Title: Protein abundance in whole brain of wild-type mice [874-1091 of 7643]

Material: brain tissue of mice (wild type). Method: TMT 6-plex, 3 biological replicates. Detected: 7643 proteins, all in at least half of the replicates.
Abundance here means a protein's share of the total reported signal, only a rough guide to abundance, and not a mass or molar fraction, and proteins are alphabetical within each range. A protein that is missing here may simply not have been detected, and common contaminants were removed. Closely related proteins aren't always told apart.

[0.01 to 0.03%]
Gene	Name
2310035C23Rik	Protein 2310035C23Rik
Abce1	ATP-binding cassette sub-family E member 1
Acot13	Thioesterase superfamily member 2
Acsf2	Medium-chain acyl-CoA ligase ACSF2, mitochondrial
Adam23	Disintegrin and metalloproteinase domain-containing protein 23
Adap1	Protein Adap1
Akr1b1	Aldo-keto reductase family 1 member B1
Aldh1a1	Aldehyde dehydrogenase 1A1
Aldh4a1	Delta-1-pyrroline-5-carboxylate dehydrogenase, mitochondrial
Aldh9a1	Putative uncharacterized protein
Ampd2	AMP deaminase 2
Anks1b	Ankyrin repeat and sterile alpha motif domain-containing protein 1B
Ap1g1	Putative uncharacterized protein
Apmap	Adipocyte plasma membrane-associated protein
Appl1	DCC-interacting protein 13-alpha
Arcn1	Coatomer subunit delta
Arhgap21	Rho GTPase-activating protein 21
Arhgap26	Rho GTPase-activating protein 26
Arhgap32	Rho GTPase-activating protein 32
Arhgap35	Glucocorticoid receptor DNA binding factor 1
Arhgef12	Rho guanine nucleotide exchange factor 12
Arhgef2	Rho guanine nucleotide exchange factor 2
Arhgef7	Rho guanine nucleotide exchange factor 7
Ass1	Argininosuccinate synthase
Atp5mf	ATP synthase F(0) complex subunit f, mitochondrial
Atp6v1f	V-type proton ATPase subunit F
Bcr	Breakpoint cluster region protein
Blvra	Biliverdin reductase A
Brsk1	Serine/threonine-protein kinase BRSK1
Bsg	Basigin
Bzw1	eIF5-mimic protein 2
Cacybp	Calcyclin-binding protein
Capn2	Calpain-2 catalytic subunit
Cars1	Cysteine--tRNA ligase, cytoplasmic
Cask	Peripheral plasma membrane protein CASK
Cbx3	Chromobox protein homolog 3
Cd81	CD81 antigen
Cdc42bpa	Cdc42bpa protein
Celf2	CUGBP Elav-like family member 2
Cfl2	Cofilin-2
Chchd6	MICOS complex subunit Mic25
Chd4	MKIAA4075 protein
Cnrip1	CB1 cannabinoid receptor-interacting protein 1
Cpe	Carboxypeptidase E
Csnk2a1	Casein kinase II subunit alpha
Csrp1	Csrp1 protein
Ctbp1	C-terminal-binding protein 1
Ctnnd2	Catenin delta-2
Cul2	MKIAA4106 protein
Daam1	MKIAA0666 protein
Dars	Aspartate--tRNA ligase, cytoplasmic
Dbnl	Drebrin-like protein
Dbt	Lipoamide acyltransferase component of branched-chain alpha-keto acid dehydrogenase complex, mitochondrial
Dclk2	Serine/threonine-protein kinase DCLK2
Dctn3	Dynactin subunit 3
Dip2c	Dip2c protein
Dnaja1	DnaJ homolog subfamily A member 1
Dnajc11	DnaJ homolog subfamily C member 11
Dock9	Dock9 protein
Dpp3	Putative uncharacterized protein
Dstn	Destrin
Dync1li2	Cytoplasmic dynein 1 light intermediate chain 2
Eci1	Enoyl-CoA delta isomerase 1, mitochondrial
Efr3b	Protein EFR3 homolog B
Eftud2	MKIAA0031 protein
Eif3b	Eukaryotic translation initiation factor 3 subunit B
Eif4a3	Eukaryotic initiation factor 4A-III
Eif5a	Eukaryotic translation initiation factor 5A-1
Elob	Elongin-B
Eml2	Echinoderm microtubule-associated protein-like 2
Epb4.1l1	Band 4.1-like protein 1
Epn1	Epsin-1
Exoc1	Exocyst complex component 1
Exoc4	MKIAA1699 protein
Exoc8	Exocyst complex component 8
Fabp3	Fatty acid-binding protein, heart
Fkbp3	Peptidyl-prolyl cis-trans isomerase
Flnb	Filamin-B
Fmnl2	Formin-like protein 2
Gabbr2	Gamma-aminobutyric acid type B receptor subunit 2
Gak	Cyclin-G-associated kinase
Gcc2	GRIP and coiled-coil domain-containing protein 2
Gcn1	Stalled ribosome sensor GCN1
Git1	ARF GTPase-activating protein GIT1
Gm15800	Protein Gm15800
Gna11	Guanine nucleotide binding protein, alpha 11
Gna13	Guanine nucleotide-binding protein subunit alpha-13
Gnai1	Guanine nucleotide-binding protein G(i) subunit alpha-1
Gnas	Guanine nucleotide-binding protein G(s) subunit alpha isoforms short
Gng13	Guanine nucleotide-binding protein G(I)/G(S)/G(O) subunit gamma-13
Grb2	Putative uncharacterized protein
Grin2b	Glutamate receptor ionotropic, NMDA 2B
Gsk3b	Glycogen synthase kinase-3 beta
H1-5	Histone H1.5
Hadh	Hydroxyacyl-coenzyme A dehydrogenase, mitochondrial
Hcfc1	Host cell factor 1
Hepacam	Hepatocyte cell adhesion molecule
Hibch	3-hydroxyisobutyryl-CoA hydrolase, mitochondrial
Hint1	Adenosine 5'-monophosphoramidase HINT1
Hmox2	Heme oxygenase 2
Hnrnpa0	Heterogeneous nuclear ribonucleoprotein A0
Hnrnpab	Heterogeneous nuclear ribonucleoprotein A/B
Hnrnpdl	Heterogeneous nuclear ribonucleoprotein D-like
Hook3	Protein Hook homolog 3
Hsd17b10	3-hydroxyacyl-CoA dehydrogenase type-2
Hsd17b12	Very-long-chain 3-oxoacyl-CoA reductase
Hspa1b	Heat shock 70 kDa protein 1B
Ilf3	Interleukin enhancer-binding factor 3
Impa1	Putative uncharacterized protein
Inpp4a	Type I inositol 3,4-bisphosphate 4-phosphatase
Ivd	Isovaleryl-CoA dehydrogenase, mitochondrial
Kctd16	BTB/POZ domain-containing protein KCTD16
Klc1	Kinesin light chain 1
Lasp1	LIM and SH3 protein 1, isoform CRA_b
Lrpap1	Lrpap1 protein
Macroh2a2	Core histone macro-H2A.2
Maob	Amine oxidase [flavin-containing] B
Map2k4	Putative uncharacterized protein
Map7d1	MAP7 domain-containing protein 1
Mapre2	Microtubule-associated protein RP/EB family member 2
Marcks	Myristoylated alanine-rich C-kinase substrate
Mark1	Mark1 protein
Mcu	Calcium uniporter protein, mitochondrial
Mfn2	Putative uncharacterized protein
Mink1	Misshapen-like kinase 1
Mmut	Methylmalonyl-CoA mutase, mitochondrial
Mtarc2	Mitochondrial amidoxime reducing component 2
Mtdh	Protein LYRIC
Myl6	Myosin light polypeptide 6
Naa15	N-alpha-acetyltransferase 15, NatA auxiliary subunit
Ncald	Neurocalcin-delta
Ndufa6	NADH dehydrogenase [ubiquinone] 1 alpha subcomplex subunit 6
Ndufb7	NADH dehydrogenase [ubiquinone] 1 beta subcomplex subunit 7
Ndufs4	NADH dehydrogenase [ubiquinone] iron-sulfur protein 4, mitochondrial
Nedd4	E3 ubiquitin-protein ligase
Nherf1	Na(+)/H(+) exchange regulatory cofactor NHE-RF1
Nsfl1c	Putative uncharacterized protein
Oat	Ornithine aminotransferase, isoform CRA_b
Oplah	5-oxoprolinase
Pacsin2	Protein kinase C and casein kinase substrate in neurons 2, isoform CRA_a
Pde10a	Phosphodiesterase
Pds5b	Sister chromatid cohesion protein PDS5 homolog B
Pdxp	Chronophin
Phactr1	Phosphatase and actin regulator 1
Phyhip	Phytanoyl-CoA hydroxylase-interacting protein
Pip4k2b	Phosphatidylinositol 5-phosphate 4-kinase type-2 beta
Pitpnm2	Membrane-associated phosphatidylinositol transfer protein 2
Pitrm1	Presequence protease, mitochondrial
Plcl1	Inactive phospholipase C-like protein 1
Plcl2	Inactive phospholipase C-like protein 2
Plxna1	Plexin-A1
Ppp1r21	Protein phosphatase 1 regulatory subunit 21
Prepl	Prolyl endopeptidase-like
Prkaca	cAMP-dependent protein kinase catalytic subunit alpha
Psma1	Proteasome subunit alpha type-1
Psma5	Proteasome subunit alpha type
Psmb5	Proteasome subunit beta type-5
Pspc1	Paraspeckle component 1
Ptpa	Serine/threonine-protein phosphatase 2A activator
Ptpn23	Tyrosine-protein phosphatase non-receptor type 23
Ptprn2	Receptor-type tyrosine-protein phosphatase N2
Ptprs	Receptor-type tyrosine-protein phosphatase S
Purb	Transcriptional regulator protein Pur-beta
Rab3gap1	Putative uncharacterized protein
Rab5c	RAB5C, member RAS oncogene family, isoform CRA_a
Rabgap1	Rab GTPase-activating protein 1
Rasal1	RasGAP-activating-like protein 1
Reep5	Receptor accessory protein 5, isoform CRA_a
Rheb	RHEB-like protein
Rnpep	Aminopeptidase B
Rpl12	MCG18564, isoform CRA_a
Rpl13a	60S ribosomal protein L13a
Rpl7a	Rpl7a protein
Rps2	Small ribosomal subunit protein uS5
Ruvbl2	RuvB-like 2
Scai	Protein SCAI
Scamp1	Secretory carrier membrane protein 1
Scp2	Sterol carrier protein 2
Sec22b	Vesicle-trafficking protein SEC22b
Sec31a	Protein transport protein Sec31A
Septin2	Septin-2
Serpina3k	Serine protease inhibitor A3K
Serpinb6a	Serpin B6
Sf3a1	Putative uncharacterized protein
Sf3b2	Splicing factor 3B subunit 2
Slc25a18	Mitochondrial glutamate carrier 2
Slc25a23	Mitochondrial adenyl nucleotide antiporter SLC25A23
Slc2a3	Solute carrier family 2, facilitated glucose transporter member 3
Smap1	Stromal membrane-associated protein 1
Snx1	Putative uncharacterized protein
Sorbs1	Sorbin and SH3 domain-containing protein 1
Spag9	JNK-interacting leucine zipper protein long form
Specc1	Cytospin-B
Stxbp5l	Syntaxin-binding protein 5-like
Syncrip	Heterogeneous nuclear ribonucleoprotein Q
Syt7	Synaptotagmin-7
Tars1	Threonine--tRNA ligase 1, cytoplasmic
Tcerg1	MCG127945, isoform CRA_a
Tfam	Transcription factor A, mitochondrial
Them4	Acyl-coenzyme A thioesterase THEM4
Timm44	Mitochondrial import inner membrane translocase subunit TIM44
Tjp2	Tight junction protein 2
Tnc	Tenascin
Tomm40	Mitochondrial import receptor subunit TOM40 homolog
Trap1	Putative uncharacterized protein
Trappc8	Protein Trappc8
Ttc7b	Tetratricopeptide repeat protein 7B
Ube2n	Ubiquitin-conjugating enzyme E2 N
Uqcr10	RIKEN cDNA 1110020P15, isoform CRA_b
Uqcrq	Cytochrome b-c1 complex subunit 8
Utrn	Protein Utrn
Vbp1	Prefoldin subunit 3
Vcpip1	MKIAA1850 protein
Vps50	Syndetin
Wasf1	Actin-binding protein WASF1
Wdfy3	WD repeat and FYVE domain-containing protein 3
Wdr37	Putative uncharacterized protein
Wfs1	Wolframin